**Small molecules identified in cider made from Granny Smith apples (Malus domestica)**

This page covers cider made from the tart Granny Smith apple cultivar. Methanol extracts were run on C18 reversed-phase UHPLC coupled to a high-resolution mass spectrometer in positive mode, and samples from several fermentation time points are combined. Names were assigned by spectral library matching, which only captures a small subset of the metabolites present.

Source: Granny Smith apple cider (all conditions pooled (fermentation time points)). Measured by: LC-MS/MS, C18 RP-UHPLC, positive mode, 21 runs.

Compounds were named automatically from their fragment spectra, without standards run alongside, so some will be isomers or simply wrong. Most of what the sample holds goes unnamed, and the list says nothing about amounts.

Phenylalanine; seen in 17 of 21 runs
Tryptophan; seen in 16 of 21 runs
Tetrahydroharman-3-carboxylic acid; seen in 14 of 21 runs
Tyrosine; seen in 13 of 21 runs
Indolelactic acid; seen in 12 of 21 runs
Adenine; seen in 3 of 21 runs
Pantothenic acid; seen in 3 of 21 runs
Tyrosyl-Valine; seen in 3 of 21 runs
Asp-Phe; seen in 2 of 21 runs
Kynurenic acid; seen in 2 of 21 runs
Valylproline; seen in 2 of 21 runs

Aromatic amino acids and tryptophan-derived products stand out: phenylalanine, tryptophan, tyrosine, indolelactic acid, kynurenic acid and tetrahydroharman-3-carboxylic acid. Several short dipeptides are also matched, which can arise from protein breakdown in the juice or from yeast during fermentation. Library matches for small peptides are less certain than those for common amino acids.